**TVAG_277930 – CS domain-containing protein in Trichomonas vaginalis**

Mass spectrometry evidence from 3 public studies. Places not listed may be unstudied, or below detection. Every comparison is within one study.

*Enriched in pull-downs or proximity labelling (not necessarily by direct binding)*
* HA-Mmm2a pull-down vs wild-type control pull-down, in anti-HA pull-downs from Trichomonas vaginalis T1 cells: 2.7-fold (n=2)
* Tom36 pull-down vs wild-type control, crosslinked, in anti-HA pull-downs from hydrogenosomes of Trichomonas vaginalis cultured cells: 90-fold (n=4)
* Sam50-HA pull-down vs wild-type control, crosslinked, in anti-HA pull-downs from hydrogenosomes of Trichomonas vaginalis cultured cells: 5.2-fold (n=4)
* Tom36 pull-down vs wild-type control, native conditions, in anti-HA pull-downs from hydrogenosomes of Trichomonas vaginalis cultured cells: 140-fold (n=4)
* HA-tagged TVAG_061900 pull-down vs untagged parent strain, in anti-HA pull-downs from isolated hydrogenosomes of Trichomonas vaginalis: 6.3-fold (n=3)
* HA-tagged TVAG_370860 pull-down vs untagged parent strain, in anti-HA pull-downs from isolated hydrogenosomes of Trichomonas vaginalis: 9.9-fold (n=3)